== Abundant proteins in wild-type S. cerevisiae whole-cell lysate [1-278 of 2786] ==

The yeast Saccharomyces cerevisiae was grown as an unmodified wild-type strain, and its whole-cell proteome was measured. This strain is the baseline against which deletion mutants of mRNA-associated RNA-binding proteins are compared.

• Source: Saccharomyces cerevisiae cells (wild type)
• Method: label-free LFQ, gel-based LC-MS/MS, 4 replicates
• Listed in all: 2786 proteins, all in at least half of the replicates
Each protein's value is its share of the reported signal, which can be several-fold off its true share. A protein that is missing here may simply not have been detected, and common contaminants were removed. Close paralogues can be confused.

ENO2 (Enolase 2) [P00925]: 2.7%; PDC1 (Pyruvate decarboxylase isozyme 1) [P06169]: 2.3%; PGK1 (Phosphoglycerate kinase) [P00560]: 1.7%; FBA1 (Fructose-bisphosphate aldolase) [P14540]: 1.6%; ADH1 (Alcohol dehydrogenase 1) [P00330]: 1.6%; TDH3 (Glyceraldehyde-3-phosphate dehydrogenase 3) [P00359]: 1.5%; CDC19 (Pyruvate kinase 1) [P00549]: 1.5%; TEF1 (Elongation factor 1-alpha) [P02994]: 1.5%; GPM1 (Phosphoglycerate mutase 1) [P00950]: 1.3%; EFT1 (Elongation factor 2) [P32324]: 1.1%; HSC82 (ATP-dependent molecular chaperone HSC82) [P15108]: 1.1%; SSB2 (Ribosome-associated molecular chaperone SSB2) [P40150]: 1.1%; SSA2 (Heat shock protein SSA2) [P10592]: 1.1%; RPL3 (Large ribosomal subunit protein uL3) [P14126]: 0.98%; YHR203C (RP5): 0.79%; RPL7B (Large ribosomal subunit protein uL30B) [Q12213]: 0.79%; PGI1 (Glucose-6-phosphate isomerase) [P12709]: 0.79%; YFR031C-A (RPL2B SGDID:S000001280, Chr IX from 316768-316771,317172-317932, Genome Release 64-2-1, Verified ORF, Ribosomal 60S subunit protein L2B): 0.77%; YEF3 (Elongation factor 3A) [P16521]: 0.75%; RPS1B (Small ribosomal subunit protein eS1B) [P23248]: 0.68%; YBR084C-A (RPL19A SGDID:S000002156, Chr II from 414753-414186,415261-415260, Genome Release 64-2-1, reverse complement, Verified ORF, Ribosomal 60S subunit protein L19A): 0.66%; RPL8B (Large ribosomal subunit protein eL8B) [P29453]: 0.66%; ALD6 (Magnesium-activated aldehyde dehydrogenase, cytosolic) [P54115]: 0.62%; FAS2 (Fatty acid synthase subunit alpha) [P19097]: 0.62%; SSE1 (Heat shock protein homolog SSE1) [P32589]: 0.59%.
FAS1 (Fatty acid synthase subunit beta) [P07149]: 0.57%; YIL069C: 0.53%; TPI1 (Triosephosphate isomerase) [P00942]: 0.53%; URA2 (Multifunctional protein URA2) [P07259]: 0.53%; RPL21A (Large ribosomal subunit protein eL21A) [Q02753]: 0.53%; YBR181C (RP9): 0.51%; RPP0 (Large ribosomal subunit protein uL10) [P05317]: 0.5%; YML026C: 0.5%; RPL26B (Large ribosomal subunit protein uL24B) [P53221]: 0.49%; RPS9B (Small ribosomal subunit protein uS4B) [P05755]: 0.49%; RPL9B (Large ribosomal subunit protein uL6B) [P51401]: 0.48%; RPL4A (Large ribosomal subunit protein uL4A) [P10664]: 0.48%; ILV5 (Ketol-acid reductoisomerase, mitochondrial) [P06168]: 0.47%; RPS17A/RPS17B (Small ribosomal subunit protein eS17A) [P02407]: 0.46%; MET6 (5-methyltetrahydropteroyltriglutamate--homocysteine methyltransferase) [P05694]: 0.45%; RPL17A (Large ribosomal subunit protein uL22A) [P05740]: 0.44%; VMA1 (V-type proton ATPase catalytic subunit A) [P17255]: 0.44%; RPL13B (Large ribosomal subunit protein eL13B) [P40212]: 0.44%; YGL135W (RPL1A SGDID:S000006141, Chr XVI from 135790-136443, Genome Release 64-2-1, Verified ORF, Ribosomal 60S subunit protein L1A): 0.43%; RPS7A (Small ribosomal subunit protein eS7A) [P26786]: 0.41%; PFK1 (ATP-dependent 6-phosphofructokinase subunit alpha) [P16861]: 0.4%; SHM2 (Serine hydroxymethyltransferase, cytosolic) [P37291]: 0.4%; RPL10 (Large ribosomal subunit protein uL16) [P41805]: 0.39%; TKL1 (Transketolase 1) [P23254]: 0.39%; RPL28 (Large ribosomal subunit protein uL15) [P02406]: 0.39%.
YDR418W (RPL12A SGDID:S000000780, Chr V from 53218-52721, Genome Release 64-2-1, reverse complement, Verified ORF, Ribosomal 60S subunit protein L12A): 0.38%; RPS19A (Small ribosomal subunit protein eS19A) [P07280]: 0.38%; ASC1 (Small ribosomal subunit protein RACK1) [P38011]: 0.36%; RPL27A/RPL27B (Large ribosomal subunit protein eL27A) [P0C2H6]: 0.35%; RPL11A/RPL11B (Large ribosomal subunit protein uL5A) [P0C0W9]: 0.35%; SSC1 (Import motor subunit, mitochondrial) [P0CS90]: 0.35%; RPS12 (Small ribosomal subunit protein eS12) [P48589]: 0.35%; RPS2 (Small ribosomal subunit protein uS5) [P25443]: 0.35%; RPS7B (Small ribosomal subunit protein eS7B) [P48164]: 0.35%; GPP1 (Glycerol-1-phosphate phosphohydrolase 1) [P41277]: 0.35%; RPL15A (Large ribosomal subunit protein eL15A) [P05748]: 0.34%; ENO1 (Enolase 1) [P00924]: 0.34%; HXK2 (Hexokinase-2) [P04807]: 0.34%; TY1B-JR2 (Transposon Ty1-JR2 Gag-Pol polyprotein) [P47100]: 0.34%; RPL33B (Large ribosomal subunit protein eL33B) [P41056]: 0.34%; SAH1 (Adenosylhomocysteinase) [P39954]: 0.34%; PSA1 (Mannose-1-phosphate guanyltransferase) [P41940]: 0.33%; RPL32 (Large ribosomal subunit protein eL32) [P38061]: 0.33%; RPS20 (Small ribosomal subunit protein uS10) [P38701]: 0.33%; ADE6 (Phosphoribosylformylglycinamidine synthase) [P38972]: 0.32%; IPP1 (Inorganic pyrophosphatase) [P00817]: 0.31%; PAB1 (Polyadenylate-binding protein, cytoplasmic and nuclear) [P04147]: 0.31%; YDR025W (RPS11A SGDID:S000002432, Chr IV from 491515-491559,491899-492324, Genome Release 64-2-1, Verified ORF, Protein component of the small (40S) ribosomal subunit): 0.31%; CYS4 (Cystathionine beta-synthase) [P32582]: 0.3%; ADE17 (Bifunctional purine biosynthesis protein ADE17) [P38009]: 0.3%.
HSP60 (Heat shock protein 60, mitochondrial) [P19882]: 0.29%; ALA1 (Alanine--tRNA ligase, mitochondrial) [P40825]: 0.29%; GUS1 (Glutamate--tRNA ligase, cytoplasmic) [P46655]: 0.28%; ACO1 (Aconitate hydratase, mitochondrial) [P19414]: 0.27%; RPL14A (Large ribosomal subunit protein eL14A) [P36105]: 0.27%; RPL16B (Large ribosomal subunit protein uL13B) [P26785]: 0.27%; SCP160 (Protein SCP160) [P06105]: 0.26%; CDC60 (Leucine--tRNA ligase, cytoplasmic) [P26637]: 0.26%; STM1 (Suppressor protein STM1) [P39015]: 0.26%; RPL25 (Large ribosomal subunit protein uL23) [P04456]: 0.26%; ACC1 (Acetyl-CoA carboxylase) [Q00955]: 0.26%; RPL24A (Large ribosomal subunit protein eL24A) [P04449]: 0.25%; RPS3 (Small ribosomal subunit protein uS3) [P05750]: 0.25%; SAM1 (S-adenosylmethionine synthase 1) [P10659]: 0.25%; VAS1 (Valine--tRNA ligase, mitochondrial) [P07806]: 0.25%; ADE3 (C-1-tetrahydrofolate synthase, cytoplasmic) [P07245]: 0.25%; EFB1 (Elongation factor 1-beta) [P32471]: 0.25%; RPS25A (Small ribosomal subunit protein eS25A) [Q3E792]: 0.25%; ILS1 (Isoleucine--tRNA ligase, cytoplasmic) [P09436]: 0.24%; SSZ1 (Ribosome-associated complex subunit SSZ1) [P38788]: 0.24%; YMR143W (RPS16A SGDID:S000004751, Chr XIII from 551928-551951,552496-552903, Genome Release 64-2-1, Verified ORF, Protein component of the small (40S) ribosomal subunit): 0.24%; TIF1 (ATP-dependent RNA helicase eIF4A) [P10081]: 0.24%; ACT1 (Actin) [P60010]: 0.23%; YBL072C (RPS8B SGDID:S000000904, Chr V from 363100-363702, Genome Release 64-2-1, Verified ORF, Protein component of the small (40S) ribosomal subunit): 0.23%; CPR1 (Peptidyl-prolyl cis-trans isomerase) [P14832]: 0.23%.
STI1 (Heat shock protein STI1) [P15705]: 0.23%; YPR132W: 0.23%; YDL191W (RPL35A SGDID:S000002350, Chr IV from 117664-117666,118158-118517, Genome Release 64-2-1, Verified ORF, Ribosomal 60S subunit protein L35A): 0.23%; RPL6B (Large ribosomal subunit protein eL6B) [P05739]: 0.22%; AHP1 (Peroxiredoxin AHP1) [P38013]: 0.22%; GRS1 (Glycine--tRNA ligase 1, mitochondrial) [P38088]: 0.22%; RPS5 (Small ribosomal subunit protein uS7) [P26783]: 0.22%; PFK2 (ATP-dependent 6-phosphofructokinase subunit beta) [P16862]: 0.22%; TEF4 (Elongation factor 1-gamma 2) [P36008]: 0.22%; PMA1/PMA2 (Plasma membrane ATPase 1) [P05030]: 0.22%; ADE13 (Adenylosuccinate lyase) [Q05911]: 0.21%; RPS13 (Small ribosomal subunit protein uS15) [P05756]: 0.21%; KRS1 (Lysine--tRNA ligase, cytoplasmic) [P15180]: 0.21%; RPL34B (Large ribosomal subunit protein eL34B) [P40525]: 0.21%; ASN1 (Asparagine synthetase [glutamine-hydrolyzing] 1) [P49089]: 0.2%; HSP104 (Heat shock protein 104) [P31539]: 0.2%; RPL31A (Large ribosomal subunit protein eL31A) [P0C2H8]: 0.2%; GDH1 (NADP-specific glutamate dehydrogenase 1) [P07262]: 0.2%; VMA2 (V-type proton ATPase subunit B) [P16140]: 0.2%; KAP123 (Importin subunit beta-4) [P40069]: 0.2%; SES1 (Serine--tRNA ligase, cytoplasmic) [P07284]: 0.19%; YOL120C (RPL18A SGDID:S000005480, Chr XV from 93843-93395,94402-94291, Genome Release 64-2-1, reverse complement, Verified ORF, Ribosomal 60S subunit protein L18A): 0.19%; URA1 (Dihydroorotate dehydrogenase (fumarate)) [P28272]: 0.19%; GND1 (6-phosphogluconate dehydrogenase, decarboxylating 1) [P38720]: 0.19%; ARO8 (Aromatic/aminoadipate aminotransferase 1) [P53090]: 0.19%.
UBA1 (Ubiquitin-activating enzyme E1 1) [P22515]: 0.19%; OLA1 (Obg-like ATPase 1) [P38219]: 0.19%; THR4 (Threonine synthase) [P16120]: 0.19%; RPS14A (Small ribosomal subunit protein uS11A) [P06367]: 0.18%; SUB2 (ATP-dependent RNA helicase SUB2) [Q07478]: 0.18%; ATP1 (ATP synthase subunit alpha, mitochondrial) [P07251]: 0.18%; HOM6 (Homoserine dehydrogenase) [P31116]: 0.18%; KAR2 (Endoplasmic reticulum chaperone BiP) [P16474]: 0.18%; RPS27A/RPS27B (Small ribosomal subunit protein eS27A) [P35997]: 0.18%; CDC48 (Cell division control protein 48) [P25694]: 0.18%; TRP5 (Tryptophan synthase) [P00931]: 0.18%; MBF1 (Multiprotein-bridging factor 1) [O14467]: 0.18%; RPS31 (Ubiquitin-ribosomal protein eS31 fusion protein) [P05759]: 0.18%; GUA1 (GMP synthase [glutamine-hydrolyzing]) [P38625]: 0.17%; RPL38 (Large ribosomal subunit protein eL38) [P49167]: 0.17%; ADK1 (Adenylate kinase) [P07170]: 0.17%; YHR020W (Putative proline--tRNA ligase YHR020W) [P38708]: 0.17%; TAL1 (Transaldolase) [P15019]: 0.16%; LEU1 (3-isopropylmalate dehydratase) [P07264]: 0.16%; CHC1 (Clathrin heavy chain) [P22137]: 0.16%; RPL5 (Large ribosomal subunit protein uL18) [P26321]: 0.16%; HIS4 (Histidine biosynthesis trifunctional protein) [P00815]: 0.16%; YNL162W (RPL42A SGDID:S000005106, Chr XIV from 331322-331325,331838-332154, Genome Release 64-2-1, Verified ORF, Ribosomal 60S subunit protein L42A): 0.16%; ILV3 (Dihydroxy-acid dehydratase, mitochondrial) [P39522]: 0.16%; RPS1A (Small ribosomal subunit protein eS1A) [P33442]: 0.16%.
RPS21A/RPS21B (Small ribosomal subunit protein eS21A) [P0C0V8]: 0.15%; RPL20B/RPL20A (Large ribosomal subunit protein eL20B) [P0CX24]: 0.15%; ZUO1 (Zuotin) [P32527]: 0.15%; YDR341C (Arginine--tRNA ligase, cytoplasmic) [Q05506]: 0.15%; GSP1 (GTP-binding nuclear protein GSP1/CNR1) [P32835]: 0.14%; RPG1 (Eukaryotic translation initiation factor 3 subunit A) [P38249]: 0.14%; HYP2 (Eukaryotic translation initiation factor 5A-1) [P23301]: 0.14%; OYE2 (NADPH dehydrogenase 2) [Q03558]: 0.14%; FRS2 (Phenylalanine--tRNA ligase alpha subunit) [P15625]: 0.14%; BMH1 (Protein BMH1) [P29311]: 0.14%; DED81 (Asparagine--tRNA ligase, cytoplasmic) [P38707]: 0.14%; RPS0A (Small ribosomal subunit protein uS2A) [P32905]: 0.14%; ERG20 (Farnesyl pyrophosphate synthase) [P08524]: 0.14%; YHB1 (Flavohemoprotein) [P39676]: 0.14%; DPS1 (Aspartate--tRNA ligase, cytoplasmic) [P04802]: 0.14%; ADE1 (Phosphoribosylaminoimidazole-succinocarboxamide synthase) [P27616]: 0.14%; CYS3 (Cystathionine gamma-lyase) [P31373]: 0.14%; RPS22B/RPS22A (Small ribosomal subunit protein uS8B) [Q3E7Y3]: 0.14%; MES1 (Methionine--tRNA ligase, cytoplasmic) [P00958]: 0.14%; MMF1 (Protein MMF1, mitochondrial) [P40185]: 0.14%; RPS15 (Small ribosomal subunit protein uS19) [Q01855]: 0.13%; RPL22A (Large ribosomal subunit protein eL22A) [P05749]: 0.13%; RPS28A/RPS28B (Small ribosomal subunit protein eS28A) [Q3E7X9]: 0.13%; BFR1 (Nuclear segregation protein BFR1) [P38934]: 0.13%; RPS26A (Small ribosomal subunit protein eS26A) [P39938]: 0.13%.
THS1 (Threonine--tRNA ligase, cytoplasmic) [P04801]: 0.13%; GCN1 (eIF-2-alpha kinase activator GCN1) [P33892]: 0.13%; GLN4 (Glutamine--tRNA ligase) [P13188]: 0.13%; BAT1 (Branched-chain-amino-acid aminotransferase, mitochondrial) [P38891]: 0.13%; FRS1 (Phenylalanine--tRNA ligase beta subunit) [P15624]: 0.13%; TRR1 (Thioredoxin reductase 1) [P29509]: 0.13%; ARO1 (Pentafunctional AROM polypeptide) [P08566]: 0.13%; COF1 (Cofilin) [Q03048]: 0.12%; TDH1 (Glyceraldehyde-3-phosphate dehydrogenase 1) [P00360]: 0.12%; TSA1 (Peroxiredoxin TSA1) [P34760]: 0.12%; ARC1 (tRNA-aminoacylation cofactor ARC1) [P46672]: 0.12%; HXK1 (Hexokinase-1) [P04806]: 0.12%; YBL087C (RPL23B SGDID:S000000919, Chr V from 396769-396810,397282-397653, Genome Release 64-2-1, Verified ORF, Ribosomal 60S subunit protein L23B): 0.12%; RPL36B (Large ribosomal subunit protein eL36B) [O14455]: 0.12%; POR1 (Non-selective voltage-gated ion channel 1) [P04840]: 0.12%; ADE12 (Adenylosuccinate synthetase) [P80210]: 0.12%; AAT2 (Aspartate aminotransferase, cytoplasmic) [P23542]: 0.12%; ERG13 (Hydroxymethylglutaryl-CoA synthase) [P54839]: 0.12%; WTM1 (Transcriptional modulator WTM1) [Q12363]: 0.11%; VTC4 (Vacuolar transporter chaperone complex subunit 4) [P47075]: 0.11%; ARB1 (ABC transporter ATP-binding protein ARB1) [P40024]: 0.11%; SSA1 (Heat shock protein SSA1) [P10591]: 0.11%; ERG10 (Acetyl-CoA acetyltransferase) [P41338]: 0.11%; PMI40 (Mannose-6-phosphate isomerase) [P29952]: 0.11%; HTB1/HTB2 (Histone H2B.1) [P02293]: 0.11%.
RPL30 (Large ribosomal subunit protein eL30) [P14120]: 0.11%; UGP1 (UTP--glucose-1-phosphate uridylyltransferase) [P32861]: 0.11%; TYS1 (Tyrosine--tRNA ligase, cytoplasmic) [P36421]: 0.11%; RPL8A (Large ribosomal subunit protein eL8A) [P17076]: 0.11%; VMA4 (V-type proton ATPase subunit E) [P22203]: 0.11%; APE2 (Aminopeptidase 2, mitochondrial) [P32454]: 0.11%; RNR4 (Ribonucleoside-diphosphate reductase small chain 2) [P49723]: 0.11%; PYC2 (Pyruvate carboxylase 2) [P32327]: 0.11%; TMA19 (Translationally-controlled tumor protein homolog) [P35691]: 0.1%; ASN2 (Asparagine synthetase [glutamine-hydrolyzing] 2) [P49090]: 0.1%; SOD1 (Superoxide dismutase [Cu-Zn]) [P00445]: 0.1%; DED1 (ATP-dependent RNA helicase DED1) [P06634]: 0.1%; ABF2 (ARS-binding factor 2, mitochondrial) [Q02486]: 0.1%; ARO4 (Phospho-2-dehydro-3-deoxyheptonate aldolase, tyrosine-inhibited) [P32449]: 0.1%; RPL16A (Large ribosomal subunit protein uL13A) [P26784]: 0.1%; YMR226C (NADP-dependent 3-hydroxy acid dehydrogenase) [Q05016]: 0.1%; ADE57 (Bifunctional purine biosynthetic protein ADE5,7) [P07244]: 0.1%; LAT1 (Dihydrolipoyllysine-residue acetyltransferase component of pyruvate dehydrogenase complex, mitochondrial) [P12695]: 0.1%; CAR2 (Ornithine aminotransferase) [P07991]: 0.099%; ADO1 (Adenosine kinase) [P47143]: 0.099%; SHM1 (Serine hydroxymethyltransferase, mitochondrial) [P37292]: 0.098%; ATP2 (ATP synthase subunit beta, mitochondrial) [P00830]: 0.098%; DUG1 (Cys-Gly metallodipeptidase DUG1) [P43616]: 0.098%; CPR6 (Peptidyl-prolyl cis-trans isomerase CPR6) [P53691]: 0.097%; VTC3 (Vacuolar transporter chaperone 3 complex subunit 3) [Q02725]: 0.097%.
GLT1 (Glutamate synthase [NADH]) [Q12680]: 0.097%; VPS1 (Vacuolar protein sorting-associated protein 1) [P21576]: 0.096%; SEC53 (Phosphomannomutase) [P07283]: 0.096%; RPS29A (Small ribosomal subunit protein uS14A) [P41057]: 0.095%; URA7 (CTP synthase 1) [P28274]: 0.095%; YPR043W (RPL43A SGDID:S000006247, Chr XVI from 654166-654167,654571-654847, Genome Release 64-2-1, Verified ORF, Ribosomal 60S subunit protein L43A): 0.094%; HTA1/HTA2 (Histone H2A.1) [P04911]: 0.092%; ERG6 (Sterol 24-C-methyltransferase ERG6) [P25087]: 0.091%; PDA1 (Pyruvate dehydrogenase E1 component subunit alpha, mitochondrial) [P16387]: 0.09%; SGT2 (Small glutamine-rich tetratricopeptide repeat-containing protein 2) [Q12118]: 0.09%; RPS0B (Small ribosomal subunit protein uS2B) [P46654]: 0.09%; GUK1 (Guanylate kinase) [P15454]: 0.09%; CCT3 (T-complex protein 1 subunit gamma) [P39077]: 0.09%; CLU1 (Clustered mitochondria protein 1) [Q03690]: 0.09%; IMD3 (Inosine-5'-monophosphate dehydrogenase 3) [P50095]: 0.09%; ADH3 (Alcohol dehydrogenase 3, mitochondrial) [P07246]: 0.089%; GCD11 (Eukaryotic translation initiation factor 2 subunit gamma) [P32481]: 0.089%; ILV2 (Acetolactate synthase catalytic subunit, mitochondrial) [P07342]: 0.089%; HOM2 (Aspartate-semialdehyde dehydrogenase) [P13663]: 0.087%; RPA190 (DNA-directed RNA polymerase I subunit RPA190) [P10964]: 0.087%; PYP1 (Polyol phosphate phosphatase PYP1) [P53981]: 0.087%; LPD1 (Dihydrolipoyl dehydrogenase, mitochondrial) [P09624]: 0.086%; HHF1 (Histone H4) [P02309]: 0.086%; PHO88 (SRP-independent targeting protein 3) [P38264]: 0.085%; DYS1 (Deoxyhypusine synthase) [P38791]: 0.084%.
RPS29B (Small ribosomal subunit protein uS14B) [P41058]: 0.083%; ARO2 (Chorismate synthase ARO2) [P28777]: 0.081%; DLD3 (D-2-hydroxyglutarate--pyruvate transhydrogenase DLD3) [P39976]: 0.081%; ABP1 (Actin-binding protein) [P15891]: 0.08%; CCT4 (T-complex protein 1 subunit delta) [P39078]: 0.08%; URA4 (Dihydroorotase) [P20051]: 0.08%; RPL37A (Large ribosomal subunit protein eL37A) [P49166]: 0.08%; NOP56 (Nucleolar protein 56) [Q12460]: 0.079%; SEC31 (Protein transport protein SEC31) [P38968]: 0.078%; PDI1 (Protein disulfide-isomerase) [P17967]: 0.078%; SPE3 (Spermidine synthase SPE3) [Q12074]: 0.078%; SAC6 (Fimbrin) [P32599]: 0.078%; GPD1 (Glycerol-3-phosphate dehydrogenase [NAD(+)] 1) [Q00055]: 0.077%; RPN1 (26S proteasome regulatory subunit RPN1) [P38764]: 0.077%; SER1 (Phosphoserine aminotransferase) [P33330]: 0.077%; PRT1 (Eukaryotic translation initiation factor 3 subunit B) [P06103]: 0.077%; CCT8 (T-complex protein 1 subunit theta) [P47079]: 0.077%; VMA13 (V-type proton ATPase subunit H) [P41807]: 0.077%; NOP1 (rRNA 2'-O-methyltransferase fibrillarin) [P15646]: 0.075%; YOR182C: 0.075%; IDP1 (Isocitrate dehydrogenase [NADP], mitochondrial) [P21954]: 0.075%; RNR1 (Ribonucleoside-diphosphate reductase large chain 1) [P21524]: 0.075%; YNL247W (Cysteine--tRNA ligase) [P53852]: 0.074%; SEC14 (SEC14 cytosolic factor) [P24280]: 0.074%; RTN1 (Reticulon-like protein 1) [Q04947]: 0.074%.
TRX2 (Thioredoxin-2) [P22803]: 0.073%; GLN1 (Glutamine synthetase) [P32288]: 0.072%; TIF5 (Eukaryotic translation initiation factor 5) [P38431]: 0.072%.

Enolase, pyruvate decarboxylase, phosphoglycerate kinase and aldolase head the list, reflecting the high glycolytic flux of yeast on glucose. The translation machinery, including EF-1 alpha, EF-2, EF-3 and ribosomal proteins, makes up much of the remaining top ranks.